**Whole-cell proteome of Escherichia coli K-12 with an editing-deficient isoleucyl-tRNA synthetase, grown with or without norvaline (1 to 259 of 518)**

Isoleucyl-tRNA synthetase (IleRS) charges tRNA-Ile with isoleucine and uses an editing activity to hydrolyse tRNAs wrongly loaded with similar amino acids such as valine or the non-proteinogenic norvaline. In a strain carrying an editing-deficient IleRS, adding norvaline to the medium leads to norvaline being inserted at isoleucine codons throughout the proteome. Whole-cell proteomes of this strain grown with norvaline were compared with the same strain grown without any added amino acid.

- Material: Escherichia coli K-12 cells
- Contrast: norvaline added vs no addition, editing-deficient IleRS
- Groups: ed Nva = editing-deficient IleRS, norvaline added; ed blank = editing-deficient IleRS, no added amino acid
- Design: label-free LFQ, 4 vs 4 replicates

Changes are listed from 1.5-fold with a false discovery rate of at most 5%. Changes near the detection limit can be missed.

Of 1988 proteins compared, 230 were higher and 288 lower in “ed Nva” than in “ed blank”.

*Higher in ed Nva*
- sdaC Serine transporter SdaC: 8.4-fold, 4/4 agree
- bioB Biotin synthase: 6.3-fold, 4/4 agree
- eco Ecotin: 6.2-fold, 4/4 agree
- kbl 2-amino-3-ketobutyrate coenzyme A ligase: 5.6-fold, 4/4 agree
- oppC Oligopeptide transport system permease protein OppC: 5.4-fold, 4/4 agree
- clpB Chaperone protein ClpB: 5.4-fold, 4/4 agree
- ilvN Acetolactate synthase isozyme 1 small subunit: 5.2-fold, 4/4 agree
- dadA D-amino acid dehydrogenase: 5-fold, 4/4 agree
- oppF Oligopeptide transport ATP-binding protein OppF: 5-fold, 4/4 agree
- oppB Oligopeptide transport system permease protein OppB: 4.9-fold, 4/4 agree
- mmuP Probable S-methylmethionine permease: 4.7-fold, 4/4 agree
- groES Co-chaperonin GroES: 4.7-fold, 4/4 agree
- oppA Periplasmic oligopeptide-binding protein OppA: 4.6-fold, 4/4 agree
- bioD1 ATP-dependent dethiobiotin synthetase BioD 1: 4.6-fold, 4/4 agree
- gltP Proton/glutamate-aspartate symporter: 4.4-fold, 4/4 agree
- fxsA UPF0716 protein FxsA: 4.3-fold, 4/4 agree
- dnaJ Chaperone protein DnaJ: 4.3-fold, 4/4 agree
- oppD Oligopeptide transport ATP-binding protein OppD: 4.2-fold, 4/4 agree
- metB Cystathionine gamma-synthase: 4.2-fold, 4/4 agree
- ybcL UPF0098 protein YbcL: 4.1-fold, 2/2 agree
- dnaK Chaperone protein DnaK: 4.1-fold, 4/4 agree
- groEL Chaperonin GroEL: 3.9-fold, 4/4 agree
- sdaA L-serine dehydratase 1: 3.9-fold, 4/4 agree
- htpG Chaperone protein HtpG: 3.8-fold, 4/4 agree
- yjbJ UPF0337 protein YjbJ: 3.8-fold, 4/4 agree
- metAS Homoserine O-succinyltransferase: 3.8-fold, 4/4 agree
- ycjF UPF0283 membrane protein YcjF: 3.7-fold, 4/4 agree
- mutM Formamidopyrimidine-DNA glycosylase: 3.7-fold, 4/4 agree
- ybgS Uncharacterized protein YbgS: 3.6-fold, 4/4 agree
- ybdL Methionine aminotransferase: 3.6-fold, 4/4 agree
- ycjX Ras-like GTPase YcjX: 3.4-fold, 4/4 agree
- metC Cystathionine beta-lyase MetC: 3.2-fold, 4/4 agree
- hslV ATP-dependent protease subunit HslV: 3.2-fold, 4/4 agree
- lysU Lysine--tRNA ligase, heat inducible: 3.1-fold, 4/4 agree
- artI Putative ABC transporter arginine-binding protein 2: 3.1-fold, 4/4 agree
- mmuM Homocysteine S-methyltransferase: 3.1-fold, 4/4 agree
- hslO 33 kDa chaperonin: 3.1-fold, 4/4 agree
- metN Methionine import ATP-binding protein MetN: 3-fold, 4/4 agree
- metI D-methionine transport system permease protein MetI: 3-fold, 4/4 agree
- metR HTH-type transcriptional regulator MetR: 2.9-fold, 4/4 agree
- tdh L-threonine 3-dehydrogenase: 2.9-fold, 4/4 agree
- hcxA Hydroxycarboxylate dehydrogenase A: 2.9-fold, 4/4 agree
- metL Bifunctional aspartokinase/homoserine dehydrogenase 2: 2.9-fold, 4/4 agree
- bioF 8-amino-7-oxononanoate synthase: 2.9-fold, 4/4 agree
- rbsD D-ribose pyranase: 2.8-fold, 4/4 agree
- dadX Alanine racemase, catabolic: 2.8-fold, 4/4 agree
- yqhD NADPH-dependent aldehyde reductase YqhD: 2.8-fold, 4/4 agree
- grpE Protein GrpE: 2.8-fold, 4/4 agree
- lipA Lipoyl synthase: 2.8-fold, 4/4 agree
- lon Lon protease: 2.7-fold, 4/4 agree
- ybeD UPF0250 protein YbeD: 2.7-fold, 4/4 agree
- sra Stationary-phase-induced ribosome-associated protein: 2.7-fold, 4/4 agree
- hslU ATP-dependent protease ATPase subunit HslU: 2.7-fold, 4/4 agree
- cysA Sulfate/thiosulfate import ATP-binding protein CysA: 2.6-fold, 4/4 agree
- ftsB Cell division protein FtsB: 2.6-fold, 3/3 agree
- ymgD Uncharacterized protein YmgD: 2.6-fold, 4/4 agree
- pflA Pyruvate formate-lyase 1-activating enzyme: 2.6-fold, 4/4 agree
- ymgG UPF0757 protein YmgG: 2.5-fold, 4/4 agree
- panZ PanD regulatory factor: 2.5-fold, 4/4 agree
- nrdD Anaerobic ribonucleoside-triphosphate reductase: 2.5-fold, 4/4 agree
- ibpA Small heat shock protein IbpA: 2.5-fold, 4/4 agree
- yciN Protein YciN: 2.5-fold, 4/4 agree
- hisF Imidazole glycerol phosphate synthase subunit HisF: 2.5-fold, 4/4 agree
- metQ D-methionine-binding lipoprotein MetQ: 2.4-fold, 4/4 agree
- bioA Adenosylmethionine-8-amino-7-oxononanoate aminotransferase: 2.4-fold, 4/4 agree
- ybfA Uncharacterized protein YbfA: 2.4-fold, 4/4 agree
- hisB Histidine biosynthesis bifunctional protein HisB: 2.4-fold, 4/4 agree
- cnoX Chaperedoxin: 2.4-fold, 4/4 agree
- mgtA Magnesium-transporting ATPase, P-type 1: 2.3-fold, 4/4 agree
- gcvT Aminomethyltransferase: 2.3-fold, 4/4 agree
- yegP UPF0339 protein YegP: 2.3-fold, 4/4 agree
- betT High-affinity choline transport protein: 2.3-fold, 4/4 agree
- hisC Histidinol-phosphate aminotransferase: 2.3-fold, 4/4 agree
- hisI Histidine biosynthesis bifunctional protein HisIE: 2.3-fold, 4/4 agree
- ihfA Integration host factor subunit alpha: 2.3-fold, 4/4 agree
- alsB D-allose-binding periplasmic protein: 2.3-fold, 4/4 agree
- zntA Zinc/cadmium/lead-transporting P-type ATPase: 2.3-fold, 4/4 agree
- metK S-adenosylmethionine synthase: 2.2-fold, 4/4 agree
- rpsO Small ribosomal subunit protein uS15: 2.2-fold, 4/4 agree
- raiA Ribosome-associated inhibitor A: 2.2-fold, 4/4 agree
- ldhA D-lactate dehydrogenase: 2.2-fold, 4/4 agree
- hisG ATP phosphoribosyltransferase: 2.2-fold, 4/4 agree
- ilvB Acetolactate synthase isozyme 1 large subunit: 2.2-fold, 4/4 agree
- artM Arginine ABC transporter permease protein ArtM: 2.2-fold, 4/4 agree
- metF 5,10-methylenetetrahydrofolate reductase: 2.2-fold, 4/4 agree
- rbsA Ribose import ATP-binding protein RbsA: 2.2-fold, 4/4 agree
- cysP Thiosulfate-binding protein: 2.1-fold, 4/4 agree
- zapB Cell division protein ZapB: 2.1-fold, 4/4 agree
- metJ Met repressor: 2.1-fold, 4/4 agree
- cysH Phosphoadenosine 5'-phosphosulfate reductase: 2.1-fold, 4/4 agree
- msrB Peptide methionine sulfoxide reductase MsrB: 2.1-fold, 4/4 agree
- cdd Cytidine deaminase: 2.1-fold, 4/4 agree
- hmp Flavohemoprotein: 2.1-fold, 4/4 agree
- sbp Sulfate-binding protein: 2.1-fold, 4/4 agree
- dgcJ Probable diguanylate cyclase DgcJ: 2.1-fold, 3/3 agree
- hisD Histidinol dehydrogenase: 2.1-fold, 4/4 agree
- artP Arginine transport ATP-binding protein ArtP: 2.1-fold, 3/3 agree
- rbsB Ribose import binding protein RbsB: 2.1-fold, 4/4 agree
- hslJ Heat shock protein HslJ: 2-fold, 4/4 agree
- ilvG Putative acetolactate synthase isozyme 2 large subunit: 2-fold, 4/4 agree
- ydcH Uncharacterized protein YdcH: 2-fold, 4/4 agree
- yfaY NMN amidohydrolase-like protein YfaY: 2-fold, 4/4 agree
- rpoS RNA polymerase sigma factor RpoS: 2-fold, 4/4 agree
- ompC Outer membrane porin C: 2-fold, 4/4 agree
- hisJ Histidine-binding periplasmic protein: 2-fold, 4/4 agree
- betB Betaine aldehyde dehydrogenase: 2-fold, 4/4 agree
- clpS ATP-dependent Clp protease adapter protein ClpS: 2-fold, 4/4 agree
- cpxP Periplasmic protein CpxP: 2-fold, 4/4 agree
- slyB Outer membrane lipoprotein SlyB: 2-fold, 4/4 agree
- ygdI Uncharacterized lipoprotein YgdI: 2-fold, 4/4 agree
- ydhR Putative monooxygenase YdhR: 2-fold, 4/4 agree
- gnsB Protein GnsB: 1.9-fold, 4/4 agree

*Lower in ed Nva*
- nrdE Ribonucleoside-diphosphate reductase 2 subunit alpha: 24-fold, 3/3 agree
- mdtF Multidrug resistance protein MdtF: 10-fold, 4/4 agree
- ybiX PKHD-type hydroxylase YbiX: 9.5-fold, 4/4 agree
- ydcI Uncharacterized HTH-type transcriptional regulator YdcI: 8.4-fold, 4/4 agree
- entC Isochorismate synthase EntC: 8-fold, 4/4 agree
- fiu Catecholate siderophore receptor Fiu: 7.2-fold, 4/4 agree
- livJ Leu/Ile/Val-binding protein: 6.9-fold, 4/4 agree
- ybdZ Enterobactin biosynthesis protein YbdZ: 6.8-fold, 3/3 agree
- entB Enterobactin synthase component B: 5.5-fold, 4/4 agree
- entE Enterobactin synthase component E: 5.4-fold, 4/4 agree
- rlhA 23S rRNA 5-hydroxycytidine C2501 synthase: 5.3-fold, 4/4 agree
- mdtE Multidrug resistance protein MdtE: 5.2-fold, 4/4 agree
- puuC NADP/NAD-dependent aldehyde dehydrogenase PuuC: 4.9-fold, 4/4 agree
- efeB Deferrochelatase: 4.8-fold, 4/4 agree
- cirA Colicin I receptor: 4.7-fold, 4/4 agree
- hdeB Acid stress chaperone HdeB: 4.7-fold, 4/4 agree
- fepA Ferrienterobactin receptor: 4.7-fold, 4/4 agree
- hdeD Protein HdeD: 4.6-fold, 4/4 agree
- epmB L-lysine 2,3-aminomutase: 4.6-fold, 3/3 agree
- fepC Ferric enterobactin transport ATP-binding protein FepC: 4.4-fold, 2/2 agree
- cusA Cation efflux system protein CusA: 4.1-fold, 4/4 agree
- aroF Phospho-2-dehydro-3-deoxyheptonate aldolase, Tyr-sensitive: 4.1-fold, 4/4 agree
- entF Enterobactin synthase component F: 3.9-fold, 4/4 agree
- ilvH Acetolactate synthase isozyme 3 small subunit: 3.9-fold, 4/4 agree
- malM Maltose operon periplasmic protein: 3.8-fold, 4/4 agree
- malT HTH-type transcriptional regulator MalT: 3.8-fold, 3/3 agree
- ilvI Acetolactate synthase isozyme 3 large subunit: 3.8-fold, 4/4 agree
- puuB Gamma-glutamylputrescine oxidoreductase: 3.7-fold, 4/4 agree
- gadB Glutamate decarboxylase beta: 3.7-fold, 4/4 agree
- dapB 4-hydroxy-tetrahydrodipicolinate reductase: 3.5-fold, 4/4 agree
- entA 2,3-dihydro-2,3-dihydroxybenzoate dehydrogenase: 3.5-fold, 4/4 agree
- gatZ D-tagatose-1,6-bisphosphate aldolase subunit GatZ: 3.4-fold, 4/4 agree
- livG High-affinity branched-chain amino acid transport ATP-binding protein LivG: 3.4-fold, 4/4 agree
- rimO Ribosomal protein uS12 methylthiotransferase RimO: 3.4-fold, 4/4 agree
- treF Cytoplasmic trehalase: 3.4-fold, 4/4 agree
- slp Outer membrane protein Slp: 3.3-fold, 4/4 agree
- gadA Glutamate decarboxylase alpha: 3.3-fold, 4/4 agree
- aldA Lactaldehyde dehydrogenase: 3.3-fold, 4/4 agree
- livK Leucine-specific-binding protein: 3.1-fold, 4/4 agree
- birA Bifunctional ligase/repressor BirA: 3-fold, 3/3 agree
- gadC Glutamate/gamma-aminobutyrate antiporter: 3-fold, 4/4 agree
- waaJ Lipopolysaccharide 1,2-glucosyltransferase: 3-fold, 4/4 agree
- aas Bifunctional protein Aas: 3-fold, 4/4 agree
- katE Catalase HPII: 2.9-fold, 4/4 agree
- pntA NAD(P) transhydrogenase subunit alpha: 2.9-fold, 4/4 agree
- lamB Maltoporin: 2.9-fold, 4/4 agree
- gltB Glutamate synthase [NADPH] large chain: 2.9-fold, 4/4 agree
- gdhA NADP-specific glutamate dehydrogenase: 2.9-fold, 4/4 agree
- yciW Uncharacterized protein YciW: 2.8-fold, 3/3 agree
- gatD Galactitol 1-phosphate 5-dehydrogenase: 2.7-fold, 4/4 agree
- ggt Glutathione hydrolase proenzyme: 2.7-fold, 4/4 agree
- gltD Glutamate synthase [NADPH] small chain: 2.7-fold, 4/4 agree
- avtA Valine--pyruvate aminotransferase: 2.7-fold, 4/4 agree
- plaP Low-affinity putrescine importer PlaP: 2.7-fold, 4/4 agree
- patD Gamma-aminobutyraldehyde dehydrogenase: 2.7-fold, 4/4 agree
- rfbC dTDP-4-dehydrorhamnose 3,5-epimerase: 2.7-fold, 4/4 agree
- speC Constitutive ornithine decarboxylase: 2.6-fold, 4/4 agree
- evgS Sensor protein EvgS: 2.6-fold, 4/4 agree
- frlR Probable fructoselysine utilization operon transcriptional repressor: 2.6-fold, 3/3 agree
- glgP Glycogen phosphorylase: 2.6-fold, 4/4 agree
- bioD2 ATP-dependent dethiobiotin synthetase BioD 2: 2.6-fold, 4/4 agree
- nrdF Ribonucleoside-diphosphate reductase 2 subunit beta: 2.6-fold, 4/4 agree
- rstA Transcriptional regulatory protein RstA: 2.6-fold, 4/4 agree
- cfa Cyclopropane-fatty-acyl-phospholipid synthase: 2.6-fold, 4/4 agree
- yeiE Uncharacterized HTH-type transcriptional regulator YeiE: 2.5-fold, 4/4 agree
- lysP Lysine-specific permease LysP: 2.5-fold, 4/4 agree
- lysC Lysine-sensitive aspartokinase 3: 2.5-fold, 4/4 agree
- aidB Putative acyl-CoA dehydrogenase AidB: 2.4-fold, 4/4 agree
- iclR Transcriptional repressor IclR: 2.4-fold, 4/4 agree
- rclA Probable pyridine nucleotide-disulfide oxidoreductase RclA: 2.4-fold, 4/4 agree
- sufB Iron-sulfur cluster assembly protein SufB: 2.4-fold, 4/4 agree
- pntB NAD(P) transhydrogenase subunit beta: 2.4-fold, 4/4 agree
- sufD Iron-sulfur cluster assembly protein SufD: 2.4-fold, 4/4 agree
- glf UDP-galactopyranose mutase: 2.4-fold, 4/4 agree
- ycgB Uncharacterized protein YcgB: 2.3-fold, 4/4 agree
- ybjX Uncharacterized protein YbjX: 2.3-fold, 2/2 agree
- livF High-affinity branched-chain amino acid transport ATP-binding protein LivF: 2.3-fold, 4/4 agree
- dcm DNA-cytosine methyltransferase: 2.3-fold, 4/4 agree
- potG Putrescine transport ATP-binding protein PotG: 2.3-fold, 4/4 agree
- ucpA Oxidoreductase UcpA: 2.3-fold, 4/4 agree
- yfdH Prophage bactoprenol glucosyl transferase homolog: 2.3-fold, 4/4 agree
- malE Maltose/maltodextrin-binding periplasmic protein: 2.3-fold, 4/4 agree
- alaA Glutamate-pyruvate aminotransferase AlaA: 2.3-fold, 4/4 agree
- glgC Glucose-1-phosphate adenylyltransferase: 2.3-fold, 4/4 agree
- appA Phytase AppA: 2.3-fold, 4/4 agree
- ascG HTH-type transcriptional regulator AscG: 2.3-fold, 4/4 agree
- fimC Chaperone protein FimC: 2.2-fold, 4/4 agree
- hsdS Type I restriction enzyme EcoKI specificity subunit: 2.2-fold, 4/4 agree
- epd D-erythrose-4-phosphate dehydrogenase: 2.2-fold, 4/4 agree
- cusB Cation efflux system protein CusB: 2.2-fold, 4/4 agree
- leuC 3-isopropylmalate dehydratase large subunit: 2.2-fold, 4/4 agree
- bcsG Cellulose biosynthesis protein BcsG: 2.2-fold, 4/4 agree
- ugpC sn-glycerol-3-phosphate import ATP-binding protein UgpC: 2.2-fold, 4/4 agree
- mepA Penicillin-insensitive murein endopeptidase: 2.2-fold, 3/3 agree
- puuE 4-aminobutyrate aminotransferase PuuE: 2.2-fold, 4/4 agree
- astC Succinylornithine transaminase: 2.2-fold, 4/4 agree
- feoB Fe(2+) transporter FeoB: 2.2-fold, 4/4 agree
- evgA DNA-binding transcriptional activator EvgA: 2.2-fold, 4/4 agree
- leuD 3-isopropylmalate dehydratase small subunit: 2.2-fold, 4/4 agree
- malQ 4-alpha-glucanotransferase: 2.2-fold, 4/4 agree
- rbbA Ribosome-associated ATPase: 2.2-fold, 4/4 agree
- gcd Quinoprotein glucose dehydrogenase: 2.2-fold, 4/4 agree
- yggU UPF0235 protein YggU: 2.2-fold, 3/3 agree
- fecA Fe(3+) dicitrate transport protein FecA: 2.2-fold, 3/3 agree
- tag DNA-3-methyladenine glycosylase 1: 2.1-fold, 4/4 agree
- rpsJ Small ribosomal subunit protein uS10: 2.1-fold, 2/2 agree
- glgX Glycogen debranching enzyme: 2.1-fold, 4/4 agree
- cusC Cation efflux system protein CusC: 2.1-fold, 4/4 agree
- yjjU Uncharacterized protein YjjU: 2.1-fold, 4/4 agree
- cobT Nicotinate-nucleotide--dimethylbenzimidazole phosphoribosyltransferase: 2.1-fold, 4/4 agree
- ybiU Uncharacterized protein YbiU: 2.1-fold, 4/4 agree
- kefC Glutathione-regulated potassium-efflux system protein KefC: 2-fold, 3/3 agree

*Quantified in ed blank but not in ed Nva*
- gadE Transcriptional regulator GadE: 4/4 replicates
- rsmF Ribosomal RNA small subunit methyltransferase F: 4/4 replicates
- yejF Uncharacterized ABC transporter ATP-binding protein YejF: 4/4 replicates
- dgcM Diguanylate cyclase DgcM: 4/4 replicates
- fes Iron(III) enterobactin esterase: 4/4 replicates
- dcuR Transcriptional regulatory protein DcuR: 4/4 replicates
- shiA Shikimate transporter: 4/4 replicates
- topB DNA topoisomerase 3: 4/4 replicates
- fhuF Ferric siderophore reductase: 4/4 replicates
- ybiO Moderate conductance mechanosensitive channel YbiO: 4/4 replicates
- fecR Ferric citrate uptake sigma factor regulator FecR: 4/4 replicates
- wbbJ Putative lipopolysaccharide biosynthesis O-acetyl transferase WbbJ: 4/4 replicates
- yejG Uncharacterized protein YejG: 4/4 replicates
- bcsB Cyclic di-GMP-binding protein: 4/4 replicates
- yedJ Uncharacterized protein YedJ: 4/4 replicates
- yliI Aldose sugar dehydrogenase YliI: 4/4 replicates
- ycfS Probable L,D-transpeptidase YcfS: 4/4 replicates
- mhpR DNA-binding transcriptional activator MhpR: 4/4 replicates
- ycjW Uncharacterized HTH-type transcriptional regulator YcjW: 4/4 replicates
- glxK Glycerate 3-kinase: 4/4 replicates
- pdeI Probable cyclic di-GMP phosphodiesterase PdeI: 4/4 replicates
- prlF Antitoxin PrlF: 4/4 replicates
- yeaH UPF0229 protein YeaH: 4/4 replicates
- glnK Nitrogen regulatory protein GlnK: 4/4 replicates
- fimD Outer membrane usher protein FimD: 4/4 replicates
- csrD RNase E specificity factor CsrD: 4/4 replicates
- fadJ Fatty acid oxidation complex subunit alpha: 4/4 replicates
- ydgD Uncharacterized serine protease YdgD: 4/4 replicates
- cbl HTH-type transcriptional regulator cbl: 4/4 replicates
- malF Maltose/maltodextrin transport system permease protein MalF: 4/4 replicates
- hybC Hydrogenase-2 large chain: 4/4 replicates
- nrdI Protein NrdI: 4/4 replicates
- mglA Galactose/methyl galactoside import ATP-binding protein MglA: 4/4 replicates
- hinT Purine nucleoside phosphoramidase: 4/4 replicates
- potH Putrescine transport system permease protein PotH: 4/4 replicates

The major heat-shock chaperones DnaK, DnaJ, GroEL, GroES, HtpG and ClpB all rise, consistent with a load of misfolded proteins from proteome-wide substitutions. Enterobactin synthesis and siderophore uptake proteins (EntB, EntC, EntE, FepA, CirA, Fiu) and acid-resistance proteins such as HdeB and GadB fall. The oligopeptide transporter Opp subunits rise together, while the acetolactate synthase III subunits IlvH and IlvI fall and the isozyme I small subunit IlvN rises.